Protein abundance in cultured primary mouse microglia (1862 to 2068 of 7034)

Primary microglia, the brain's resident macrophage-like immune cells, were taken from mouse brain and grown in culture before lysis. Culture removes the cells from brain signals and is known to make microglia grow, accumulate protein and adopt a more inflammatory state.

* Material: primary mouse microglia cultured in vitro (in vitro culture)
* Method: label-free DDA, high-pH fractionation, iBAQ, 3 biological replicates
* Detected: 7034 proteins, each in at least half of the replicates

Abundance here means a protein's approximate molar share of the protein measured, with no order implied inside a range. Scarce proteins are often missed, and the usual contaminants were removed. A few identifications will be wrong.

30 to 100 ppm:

* Acad9
* Acat2
* Acsl4
* Adgre1
* Aga
* Agps
* Aldh18a1
* Alox5
* Arfgap1
* Arhgef1
* Arhgef6
* Atp6v0d1
* Bag6
* Bphl
* Cbl
* Commd5
* Comtd1
* Creld2
* Crlf3
* Cttn
* Dcakd
* Dhdh
* Diaph1
* Eps15
* Erlec1
* Esyt2
* Fam98b
* Fcho2
* Fhl3
* Galnt7
* Gbe1
* Gde1
* Glyr1
* Gmip
* Gmpr
* Gsk3b
* Hcfc1
* Hdhd2
* Ide
* Irf5
* Ivd
* Kctd17
* Lnpk
* Lztfl1
* Mapre2
* Mavs
* Me1
* Mmgt1
* Mogs
* Myo1g
* Ndufb9
* Nfkb2
* Nln
* Nrdc
* Ormdl2
* Pag1
* Pdxdc1
* Pik3ap1
* Pnkp
* Ppm1h
* Ppp1cb
* Ppp1r9b
* Prkar2a
* Ptpn11
* Rab43
* Rplp1
* Sart3
* Sec63
* Sf3a2
* Sf3b6
* Sh3glb2
* Skic8
* Slc35f6
* Smc1a
* Smc3
* Snx4
* Sowahc
* Spg21
* Src
* Stxbp3
* Sun2
* Tlr13
* Tmem160
* Trir
* Tsnax
* Usp9x
* Vps16
* Vps18
* Washc2

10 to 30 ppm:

* Abcf2
* Acin1
* Adpgk
* Agfg1
* Ahnak
* Aldh6a1
* Apoo
* As3mt
* Atg5
* Babam2
* Cbln3
* Ccdc6
* Cdk5
* Chd4
* Cmc1
* Cnp
* Cpsf6
* Csad
* Ctps1
* Cttnbp2nl
* Cul1
* Cyb5b
* Ddx46
* Dera
* Dnajc7
* Dync1li2
* Dynlt1
* Eci2
* Elovl1
* Engase
* Erh
* Faim
* Fam3c
* Gng12
* Golm1
* Grk2
* Hivep3
* Jagn1
* Klc4
* Lactb
* Lpl
* Lrrfip2
* Macf1
* Man2c1
* Memo1
* Mfge8
* Mical1
* Mrpl41
* Mta2
* Myg1
* Myo9b
* Nfkb1
* Nqo2
* Nras
* Nsdhl
* Ogfr
* Osbp
* Osbpl11
* Osbpl8
* Pacs1
* Paip1
* Paox
* Parp9
* Pex14
* Pfdn4
* Pip4k2c
* Plod1
* Ppil1
* Ppm1a
* Ppp1r2
* Ppp4c
* Ppp6r1
* Prkaa1
* Prpsap1
* Ptk2b
* Pttg1ip
* Rab27a
* Rabac1
* Ranbp3
* Rbm47
* Rbp1
* Rcn1
* Rcsd1
* Rftn1
* Rnmt
* Rufy1
* S100a9
* Sdc4
* Sec24b
* Sec62
* Sh3pxd2b
* Slc15a3
* Slc2a1
* Slk
* Snf8
* Snx30
* Sort1
* Spag9
* Spryd7
* Sptbn1
* Srsf11
* Ssr3
* Stim1
* Taok3
* Tbc1d10b
* Thtpa
* Timm23
* Trap1
* Trnt1
* Txndc17
* Uba7
* Urod
* Vamp4
* Vps28
* Vps39
* Washc5
* Wdr82
* Wdr91